**GNAI3, G protein subunit alpha i3, Canis lupus**

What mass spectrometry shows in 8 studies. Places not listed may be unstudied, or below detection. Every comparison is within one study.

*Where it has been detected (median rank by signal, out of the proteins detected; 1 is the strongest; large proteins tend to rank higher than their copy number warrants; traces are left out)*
mammary tumor; rank 680 of 2000 (1 study)
endothelial colony-forming cells; rank 2300 of 7200 (1 study)

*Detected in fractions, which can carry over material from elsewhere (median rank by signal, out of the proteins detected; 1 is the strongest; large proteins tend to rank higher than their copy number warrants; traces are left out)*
dog uterine stromal cells, extracellular vesicles; rank 280 of 2200 (1 study)
MDCK cells, extracellular vesicles; rank 170 of 780 (1 study)
cerebrospinal fluid, extracellular vesicles; rank 350 of 1300 (1 study)
distal colon, mucus; rank 710 of 3600 (1 study)
duodenum, mucus; rank 790 of 3300 (1 study)
proximal colon, mucus; rank 850 of 3200 (1 study)
jejunum, mucus; rank 890 of 3500 (1 study)
cecum, mucus; rank 800 of 2700 (1 study)
ileum, mucus; rank 870 of 3100 (1 study)

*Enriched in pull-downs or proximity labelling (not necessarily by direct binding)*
claudin 11 pull-down vs GFP alone [anti-GFP pull-downs from MDCK-C7 cells expressing tagged human claudins or GFP]: 2.4-fold (n=4)
Pals1-APEX2-EGFP (0 min) vs NES-APEX2 control [streptavidin pull-downs of APEX2 proximity-labelled proteins from MDCK-II cells]: 3.3-fold (n=4)

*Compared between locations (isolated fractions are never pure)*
SEC fraction 3 (EV-enriched) vs intact CSF [pooled cerebrospinal fluid from dogs]: quantified only in SEC fraction 3 (n=3)
SEC fraction 3 vs SEC fraction 4 [pooled cerebrospinal fluid from dogs]: 10-fold higher (n=3)
SEC fraction 3 vs SEC fraction 5 [pooled cerebrospinal fluid from dogs]: quantified only in SEC fraction 3 (n=3)